Pseudomonas aeruginosa pelC PelC

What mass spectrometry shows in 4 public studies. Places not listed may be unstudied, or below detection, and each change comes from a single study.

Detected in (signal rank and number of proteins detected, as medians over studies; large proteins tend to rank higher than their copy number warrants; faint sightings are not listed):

pellicle biofilm	#670 of 1800 (1 study)
cultured cells	#2600 of 4100 (3 studies, 1100 to 3000)

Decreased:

nutrient-replete growth vs 48 h nitrogen starvation [Pseudomonas aeruginosa UCBPP-PA14 cells in MOPS minimal medium]: 1.6x (n=4)